ITGA6 – Integrin subunit alpha 6, Sus scrofa

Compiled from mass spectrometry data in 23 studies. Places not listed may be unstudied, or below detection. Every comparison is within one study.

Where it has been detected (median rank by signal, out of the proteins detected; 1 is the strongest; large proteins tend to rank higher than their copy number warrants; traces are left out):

- anterior pituitary cells	rank 47 of 6400 (1 study)
- pancreatic ductal organoids	rank 200 of 8300 (1 study)
- breast	rank 210 of 2200 (1 study)
- granulosa cells	rank 320 of 3700 (2 studies, 120 to 520)
- endometrium	rank 410 of 5100 (1 study)
- IPEC-J2 cells (Sus scrofa with Salmonella enterica)	rank 380 of 2100 (1 study)
- cecum	rank 540 of 3500 (1 study)
- IPEC-J2 cells	rank 410 of 2000 (1 study)
- stomach fundus	rank 530 of 2400 (1 study)
- glomerulus	rank 410 of 1400 (1 study)
- proximal colon	rank 670 of 3500 (1 study)
- kidney	rank 760 of 3300 (1 study)
- pancreas	rank 1200 of 6500 (2 studies, 940 to 1400)
- ileum	rank 880 of 3300 (1 study)
- duodenum	rank 920 of 3500 (1 study)
- stomach pylorus	rank 880 of 3000 (1 study)
- jejunum	rank 1100 of 3500 (1 study)
- distal colon	rank 1100 of 3200 (1 study)
- blood plasma	rank 650 of 1000 (1 study)
- vocal fold	rank 860 of 1600 (1 study)
- right atrium	rank 1700 of 5200 (1 study)
- caudate nucleus	rank 1700 of 5100 (1 study)
- cerebral cortex	rank 1600 of 4600 (1 study)
- left ventricle	rank 1800 of 5000 (1 study)
- left atrium	rank 1900 of 5200 (1 study)
- liver	rank 2000 of 5600 (1 study)
- right ventricle	rank 2000 of 5000 (1 study)
- lung	rank 2000 of 4600 (1 study)
- heart	rank 1600 of 2400 (1 study)
- lung lower lobe	rank 2100 of 3200 (1 study)
- longissimus dorsi muscle	rank 2600 of 5100 (1 study)
- lung upper lobe	rank 2000 of 2900 (1 study)
- lung	rank 3100 of 6100 (1 study)

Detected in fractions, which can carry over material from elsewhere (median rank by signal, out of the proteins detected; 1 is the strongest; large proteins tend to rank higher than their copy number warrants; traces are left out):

- breast, decellularized extracellular matrix	rank 53 of 1300 (1 study)
- gastric parietal cells, stimulation-associated vesicles	rank 93 of 2400 (1 study)
- gastric parietal cells, tubulovesicles	rank 110 of 2400 (1 study)

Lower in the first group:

- 6 months vs 0 months old, large-body Lijiang pigs — longissimus dorsi muscle of large-body Lijiang pigs — 1.6× (n=3)